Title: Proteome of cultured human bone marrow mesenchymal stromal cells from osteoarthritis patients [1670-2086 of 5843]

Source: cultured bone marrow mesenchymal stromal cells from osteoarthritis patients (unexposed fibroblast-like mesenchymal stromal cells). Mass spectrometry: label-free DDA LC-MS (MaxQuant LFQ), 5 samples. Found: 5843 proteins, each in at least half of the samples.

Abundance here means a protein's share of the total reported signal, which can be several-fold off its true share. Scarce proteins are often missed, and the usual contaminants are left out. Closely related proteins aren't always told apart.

rank	gene_name	accession	share (ppm)	seen_in
1670	PTMA	P06454	60	5/5
1671	PSMB6	P28072	60	5/5
1672	UFD1	Q92890	60	5/5
1673	SLFN5	Q08AF3	60	5/5
1674	SMS	P52788	60	5/5
1675	PELP1	Q8IZL8	60	5/5
1676	CBR3	O75828	60	5/5
1677	HMGCL	P35914	60	5/5
1678	NIT1	Q86X76	60	5/5
1679	TBCE	Q15813	60	5/5
1680	NEMF	O60524	60	5/5
1681	PDCD5	O14737	60	5/5
1682	PCNA	P12004	60	5/5
1683	CRAT	P43155	60	5/5
1684	PXDN	Q92626	60	5/5
1685	IGFBP4	P22692	60	5/5
1686	ARPC1B	O15143	60	5/5
1687	SAR1B	Q9Y6B6	59	5/5
1688	TIMM9	Q9Y5J7	59	5/5
1689	PON2	Q15165	59	5/5
1690	COX7A2	P14406	59	5/5
1691	HSPG2	P98160	59	5/5
1692	USP15	Q9Y4E8	59	5/5
1693	RALY	Q9UKM9	59	5/5
1694	CBX3	Q13185	59	5/5
1695	DYNLL1	P63167	59	5/5
1696	GNB2	P62879	59	5/5
1697	MYO18A	Q92614	59	5/5
1698	PPP1R2/PPP1R2B	P41236	59	5/5
1699	GSTM2	P28161	59	5/5
1700	NDUFS2	O75306	59	5/5
1701	SELENOM	Q8WWX9	58	5/5
1702	ATP5ME	P56385	58	5/5
1703	FLOT1	O75955	58	5/5
1704	ITGBL1	O95965	58	5/5
1705	SKIC8	Q9GZS3	58	5/5
1706	GIT2	Q14161	58	5/5
1707	TBC1D2	Q9BYX2	58	5/5
1708	TMED4	Q7Z7H5	58	5/5
1709	TACC2	O95359	58	5/5
1710	LHPP	Q9H008	57	5/5
1711	NDUFB10	O96000	57	5/5
1712	SLC27A1	Q6PCB7	57	5/5
1713	API5	Q9BZZ5	57	5/5
1714	CTBP1	Q13363	57	5/5
1715	STMN1	P16949	57	5/5
1716	ASCC3	Q8N3C0	57	5/5
1717	ZFR	Q96KR1	57	5/5
1718	NAXD	Q8IW45	57	5/5
1719	CERCAM	Q5T4B2	57	5/5
1720	SYPL1	Q16563	57	5/5
1721	PCYT1A	P49585	57	5/5
1722	MYO9B	Q13459	57	5/5
1723	COX6B1	P14854	57	5/5
1724	SLC4A7	Q9Y6M7	57	5/5
1725	P3H4	Q92791	57	5/5
1726	ECI1	P42126	57	5/5
1727	RER1	O15258	57	5/5
1728	SNX12	Q9UMY4	57	5/5
1729	GOPC	Q9HD26	56	5/5
1730	MYADM	Q96S97	56	5/5
1731	YWHAG	P61981	56	5/5
1732	PPP6R3	Q5H9R7	56	5/5
1733	CPSF6	Q16630	56	5/5
1734	GNPNAT1	Q96EK6	56	5/5
1735	C11orf68	Q9H3H3	56	5/5
1736	NHLRC2	Q8NBF2	56	5/5
1737	MGST1	P10620	56	5/5
1738	SRSF9	Q13242	56	5/5
1739	LOX	P28300	56	5/5
1740	APPL2	Q8NEU8	56	5/5
1741	SPART	Q8N0X7	55	5/5
1742	GRB2	P62993	55	5/5
1743	STMN2	Q93045	55	5/5
1744	SEMA7A	O75326	55	5/5
1745	NUP98	P52948	55	5/5
1746	STT3B	Q8TCJ2	55	5/5
1747	POFUT2	Q9Y2G5	55	5/5
1748	DNAJC3	Q13217	55	5/5
1749	CCDC90B	Q9GZT6	55	5/5
1750	COL4A1	P02462	55	5/5
1751	FAM98B	Q52LJ0	55	5/5
1752	PFDN6	O15212	55	5/5
1753	RPE	Q96AT9	55	5/5
1754	SRP9	P49458	55	5/5
1755	HPCAL1/HPCA	P37235	55	5/5
1756	RALB	P11234	54	5/5
1757	PRNP	P04156	54	5/5
1758	GCLC	P48506	54	5/5
1759	FIS1	Q9Y3D6	54	5/5
1760	NUP155	O75694	54	5/5
1761	FAM162A	Q96A26	54	5/5
1762	UFC1	Q9Y3C8	54	5/5
1763	BCL2L13	Q9BXK5	54	5/5
1764	ZC3HAV1L	Q96H79	54	5/5
1765	THUMPD1	Q9NXG2	54	5/5
1766	VAC14	Q08AM6	54	5/5
1767	LUM	P51884	54	5/5
1768	IMPA1	P29218	54	5/5
1769	PEF1	Q9UBV8	54	5/5
1770	METAP1	P53582	54	5/5
1771	CORO2B	Q9UQ03	54	5/5
1772	DBT	P11182	54	5/5
1773	ATP6V0A1	Q93050	54	5/5
1774	BRK1	Q8WUW1	54	5/5
1775	TMEM263	Q8WUH6	54	5/5
1776	ELMOD2	Q8IZ81	54	5/5
1777	ACOT7	O00154	54	5/5
1778	PRPF19	Q9UMS4	54	5/5
1779	ALDH16A1	Q8IZ83	53	5/5
1780	KYAT3	Q6YP21	53	5/5
1781	NDUFV2	P19404	53	5/5
1782	PLXND1	Q9Y4D7	53	5/5
1783	NUP62	P37198	53	5/5
1784	LYPLA1	O75608	53	5/5
1785	OGT	O15294	53	5/5
1786	EXOC2	Q96KP1	53	5/5
1787	UBE3C	Q15386	53	5/5
1788	ASL	P04424	53	5/5
1789	CD47	Q08722	53	5/5
1790	TRIM56	Q9BRZ2	53	5/5
1791	SNRPD3	P62318	53	5/5
1792	AIP	O00170	53	5/5
1793	NCDN	Q9UBB6	53	5/5
1794	CUL2	Q13617	53	5/5
1795	H0YHG0	H0YHG0	53	5/5
1796	CLPTM1	O96005	53	5/5
1797	UMPS	P11172	53	5/5
1798	GFUS	Q13630	52	5/5
1799	CHD4	Q14839	52	5/5
1800	PNPLA6	Q8IY17	52	5/5
1801	HMOX2	P30519	52	5/5
1802	MYCBP2	O75592	52	5/5
1803	GCLM	P48507	52	5/5
1804	MSRB3	Q8IXL7	52	5/5
1805	MMUT	P22033	52	5/5
1806	APPL1	Q9UKG1	52	5/5
1807	PLCL1	Q15111	52	4/5
1808	CDH13	P55290	52	5/5
1809	XRN2	Q9H0D6	52	5/5
1810	PMPCA	Q10713	52	5/5
1811	TMED5	Q9Y3A6	52	5/5
1812	AFG3L2	Q9Y4W6	52	5/5
1813	ARHGEF1	Q92888	52	5/5
1814	SLC39A7	Q92504	52	5/5
1815	GGH	Q92820	52	5/5
1816	ACSL1	P33121	51	5/5
1817	STK39	Q9UEW8	51	5/5
1818	DPM1	O60762	51	5/5
1819	DPY30	Q9C005	51	5/5
1820	GIPC1	O14908	51	5/5
1821	TSC22D1	Q15714	51	5/5
1822	TRIP12	Q14669	51	5/5
1823	STING1	Q86WV6	51	5/5
1824	RAB18	Q9NP72	51	5/5
1825	FAM114A2	Q9NRY5	51	5/5
1826	PLD3	Q8IV08	51	5/5
1827	ERBIN	Q96RT1	51	5/5
1828	EIF2B1	Q14232	51	5/5
1829	CYP1B1	Q16678	51	5/5
1830	HCFC1	P51610	51	5/5
1831	TRIP10	Q15642	51	5/5
1832	ARHGAP29	Q52LW3	51	5/5
1833	ATG3	Q9NT62	51	5/5
1834	ALG5	Q9Y673	51	5/5
1835	CTTNBP2NL	Q9P2B4	51	5/5
1836	PSME3	P61289	51	5/5
1837	CCDC22	O60826	51	5/5
1838	BCLAF1	Q9NYF8	51	5/5
1839	ARMCX3	Q9UH62	51	5/5
1840	MAP2K3	P46734	51	5/5
1841	ARFIP1	P53367	51	5/5
1842	PPFIA1	Q13136	50	5/5
1843	ALDH3A2	P51648	50	5/5
1844	CPT1A	P50416	50	5/5
1845	ARMT1	Q9H993	50	5/5
1846	IRGQ	Q8WZA9	50	5/5
1847	RBM39	Q14498	50	5/5
1848	AIDA	Q96BJ3	50	5/5
1849	NSUN2	Q08J23	50	5/5
1850	SIPA1L1	O43166	50	5/5
1851	PPP1R12C	Q9BZL4	50	5/5
1852	IDH3B	O43837	50	5/5
1853	DNAJB1	P25685	50	5/5
1854	TSG101	Q99816	50	5/5
1855	GOLIM4	O00461	50	5/5
1856	LIN7C	Q9NUP9	50	5/5
1857	XPO7	Q9UIA9	50	5/5
1858	NDUFA8	P51970	50	5/5
1859	ABHD10	Q9NUJ1	50	5/5
1860	TOM1L2	Q6ZVM7	50	5/5
1861	GNA13	Q14344	50	5/5
1862	ABCD3	P28288	50	5/5
1863	AFAP1	Q8N556	49	5/5
1864	SNRPA1	P09661	49	5/5
1865	PIN1	Q13526	49	5/5
1866	PNN	Q9H307	49	5/5
1867	DDX42	Q86XP3	49	5/5
1868	SPATS2L	Q9NUQ6	49	5/5
1869	FAHD2A/FAHD2B	Q96GK7	49	5/5
1870	PEAK1	Q9H792	49	5/5
1871	ZW10	O43264	49	5/5
1872	GOLGA4	Q13439	49	5/5
1873	MCU	Q8NE86	49	5/5
1874	HSDL2	Q6YN16	49	5/5
1875	SYNE3	Q6ZMZ3	49	5/5
1876	BST1	Q10588	49	5/5
1877	BTF3	P20290	49	5/5
1878	PURA	Q00577	49	5/5
1879	GSDME	O60443	49	5/5
1880	UBXN6	Q9BZV1	49	5/5
1881	RBM12	Q9NTZ6	49	5/5
1882	RAD23A	P54725	49	5/5
1883	SUMO1	P63165	49	5/5
1884	EEF1E1	O43324	49	5/5
1885	QDPR	P09417	49	5/5
1886	ATP5MG	O75964	49	5/5
1887	JCAD	Q9P266	49	5/5
1888	SP100	P23497	49	5/5
1889	MGST3	O14880	49	5/5
1890	ENDOD1	O94919	49	5/5
1891	RAB35	Q15286	48	5/5
1892	EXOC7	Q9UPT5	48	5/5
1893	DDX46	A0A0C4DG89	48	5/5
1894	EXOC3	O60645	48	5/5
1895	COASY	Q13057	48	5/5
1896	CPQ	Q9Y646	48	5/5
1897	AKR1C3	P42330	48	5/5
1898	CHMP5	Q9NZZ3	48	5/5
1899	SMC3	Q9UQE7	48	5/5
1900	SELENBP1	Q13228	48	5/5
1901	NRDC	O43847	48	5/5
1902	NIPSNAP1	Q9BPW8	48	5/5
1903	IGF2BP3	O00425	48	5/5
1904	TRIP11	Q15643	48	5/5
1905	PTX3	P26022	48	5/5
1906	STRN3	Q13033	48	5/5
1907	PRKAG1	P54619	48	5/5
1908	EXOC1	Q9NV70	48	5/5
1909	NT5DC2	Q9H857	48	5/5
1910	KRAS	P01116	47	5/5
1911	COL4A2	P08572	47	5/5
1912	PPP5C	P53041	47	5/5
1913	MAVS	Q7Z434	47	5/5
1914	GIGYF2	Q6Y7W6	47	5/5
1915	SPCS1	Q9Y6A9	47	5/5
1916	EPHA2	P29317	47	5/5
1917	PPM1G	O15355	47	5/5
1918	CPS1	P31327	47	5/5
1919	QKI	Q96PU8	47	5/5
1920	PIGS	Q96S52	47	5/5
1921	CMBL	Q96DG6	47	5/5
1922	RBMS1	P29558	47	5/5
1923	DNAJC1	Q96KC8	47	5/5
1924	POLR2B	P30876	47	5/5
1925	ACOX3	O15254	47	5/5
1926	ARFGAP3	Q9NP61	47	5/5
1927	TIMM50	Q3ZCQ8	47	5/5
1928	RRAGA	Q7L523	47	5/5
1929	CISD2	Q8N5K1	47	5/5
1930	TM9SF4	Q92544	47	5/5
1931	PLXNA1	Q9UIW2	47	5/5
1932	RRP12	Q5JTH9	47	5/5
1933	CASK	O14936	47	5/5
1934	AGO2	Q9UKV8	47	5/5
1935	GLIPR2	Q9H4G4	47	5/5
1936	TCAF1	Q9Y4C2	46	5/5
1937	EXOC8	Q8IYI6	46	5/5
1938	CHCHD2/CHCHD2P9	Q9Y6H1	46	5/5
1939	DCTN4	Q9UJW0	46	5/5
1940	DAZAP1	Q96EP5	46	5/5
1941	HMGB2	P26583	46	5/5
1942	MON2	Q7Z3U7	46	5/5
1943	ECH1	Q13011	46	5/5
1944	FHOD1	Q9Y613	46	5/5
1945	MRPL46	Q9H2W6	46	5/5
1946	ACACA	Q13085	46	5/5
1947	RDH11	Q8TC12	46	5/5
1948	ERGIC3	Q9Y282	46	5/5
1949	SART3	Q15020	46	5/5
1950	ABCC1	P33527	46	5/5
1951	PNPO	Q9NVS9	46	5/5
1952	PSPC1	Q8WXF1	46	5/5
1953	AGK	Q53H12	46	5/5
1954	GMDS	O60547	46	5/5
1955	VPS11	B7Z879	45	5/5
1956	CCDC71L	Q8N9Z2	45	5/5
1957	TRA2B	P62995	45	5/5
1958	MTR	Q99707	45	5/5
1959	WNK1	Q9H4A3	45	5/5
1960	PPP1R14A	Q96A00	45	5/5
1961	SNX5	Q9Y5X3	45	5/5
1962	DOCK5	Q9H7D0	45	5/5
1963	IVD	P26440	45	5/5
1964	FGF2	P09038	45	5/5
1965	SLC9A1	P19634	45	5/5
1966	SON	P18583	45	5/5
1967	ISG15	P05161	45	5/5
1968	FYCO1	Q9BQS8	45	5/5
1969	PSME3IP1	Q9GZU8	45	5/5
1970	FTO	Q9C0B1	45	5/5
1971	NPTN	Q9Y639	45	5/5
1972	C11orf54	Q9H0W9	45	5/5
1973	TCEAL3/TCEAL6/TCEAL5	Q969E4	45	5/5
1974	CYRIB	Q9NUQ9	45	5/5
1975	GSK3B	P49841	45	5/5
1976	FKBP5	Q13451	45	5/5
1977	GAR1	Q9NY12	45	5/5
1978	GOLGA5	Q8TBA6	45	5/5
1979	TOP1	P11387	44	5/5
1980	DNPH1	O43598	44	5/5
1981	RPS6KA3	P51812	44	5/5
1982	GSTT1	P30711	44	5/5
1983	ATP6V1G1	O75348	44	5/5
1984	SLC25A20	O43772	44	5/5
1985	VPS28	Q9UK41	44	5/5
1986	THOP1	P52888	44	5/5
1987	MFF	Q9GZY8	44	5/5
1988	CSK	P41240	44	5/5
1989	CDC5L	Q99459	44	5/5
1990	SEC11A	P67812	44	5/5
1991	NAPG	Q99747	44	5/5
1992	EFEMP1	Q12805	44	5/5
1993	ITGA1	P56199	44	5/5
1994	NDUFA12	Q9UI09	44	5/5
1995	HDAC2	Q92769	44	5/5
1996	VPS45	Q9NRW7	44	5/5
1997	LMOD1	P29536	44	5/5
1998	ELMO2	Q96JJ3	44	5/5
1999	OSBPL3	Q9H4L5	44	5/5
2000	TOMM22	Q9NS69	44	5/5
2001	HSPB7	Q9UBY9	43	5/5
2002	FKBP15	Q5T1M5	43	5/5
2003	VCPIP1	Q96JH7	43	5/5
2004	RBM4	Q9BWF3	43	5/5
2005	HSPA12A	O43301	43	5/5
2006	DNAJC11	Q9NVH1	43	5/5
2007	GARRE1	O15063	43	5/5
2008	KIAA1217	Q5T5P2	43	5/5
2009	LRRC40	Q9H9A6	43	5/5
2010	VASN	Q6EMK4	43	5/5
2011	TFAM	Q00059	43	5/5
2012	EXOC6B	Q9Y2D4	43	5/5
2013	SETD7	Q8WTS6	43	5/5
2014	MXRA8	Q9BRK3	43	5/5
2015	TRIM5	Q9C035	43	5/5
2016	RTL8C/RTL8B	A6ZKI3	43	5/5
2017	RAB8A	P61006	42	5/5
2018	ITSN1	Q15811	42	5/5
2019	DDR2	Q16832	42	5/5
2020	CHP1	Q99653	42	5/5
2021	STXBP3	O00186	42	5/5
2022	SH3PXD2A	Q5TCZ1	42	5/5
2023	YIPF5	Q969M3	42	5/5
2024	ITPA	Q9BY32	42	5/5
2025	DIABLO	Q9NR28	42	5/5
2026	RBBP4	Q09028	42	5/5
2027	AKT1	P31749	42	5/5
2028	DAP3	P51398	42	5/5
2029	DNASE2	O00115	42	5/5
2030	DHX29	Q7Z478	42	5/5
2031	UQCRQ	O14949	42	5/5
2032	TMTC3	Q6ZXV5	42	5/5
2033	DNMT1	P26358	42	5/5
2034	EIF2B4	Q9UI10	42	5/5
2035	NCSTN	Q92542	42	5/5
2036	UBLCP1	Q8WVY7	42	5/5
2037	FNTA	P49354	42	5/5
2038	TIMM13	Q9Y5L4	42	5/5
2039	GAPVD1	Q14C86	42	5/5
2040	MAPK14	Q16539	42	5/5
2041	ACTL6A	O96019	42	5/5
2042	TP53I11	E9PIK4	42	5/5
2043	TBC1D9B	Q66K14	42	5/5
2044	DUT	P33316	42	5/5
2045	SNRPD1	P62314	42	5/5
2046	CCS	O14618	41	5/5
2047	CAMK2G	Q13555	41	5/5
2048	ATP2B1	P20020	41	5/5
2049	ATXN10	Q9UBB4	41	5/5
2050	BCAP29	Q9UHQ4	41	5/5
2051	PRRC2A	P48634	41	5/5
2052	FKBP8	Q14318	41	5/5
2053	NDUFS8	O00217	41	5/5
2054	HRAS	P01112	41	5/5
2055	MYO5A	Q9Y4I1	41	5/5
2056	MAP4K4	O95819	41	5/5
2057	MAGT1	Q9H0U3	41	5/5
2058	HCCS	P53701	41	5/5
2059	ENSA	O43768	41	5/5
2060	ARFGAP1	Q8N6T3	41	5/5
2061	DERA	Q9Y315	41	5/5
2062	PGP	A6NDG6	41	5/5
2063	SNX4	O95219	41	5/5
2064	CPT2	P23786	41	5/5
2065	EIF2B3	Q9NR50	41	5/5
2066	PTER	Q96BW5	41	5/5
2067	KATNAL2	Q8IYT4	41	5/5
2068	ST3GAL4	Q11206	41	4/5
2069	STRN	O43815	41	5/5
2070	NDUFA13	Q9P0J0	41	5/5
2071	PFDN1	O60925	41	5/5
2072	PDE1C	Q14123	41	5/5
2073	AFG2A	Q8NB90	41	5/5
2074	MMP2	P08253	40	5/5
2075	SCRIB	Q14160	40	5/5
2076	L3HYPDH	Q96EM0	40	5/5
2077	TEX264	Q9Y6I9	40	5/5
2078	NAGA	P17050	40	5/5
2079	RAD50	Q92878	40	5/5
2080	PTGES2	Q9H7Z7	40	5/5
2081	BAG6	P46379	40	5/5
2082	EHBP1	Q8NDI1	40	5/5
2083	PPM1A	P35813	40	5/5
2084	VPS18	Q9P253	40	5/5
2085	ARHGEF10	O15013	40	5/5
2086	CPOX	P36551	40	5/5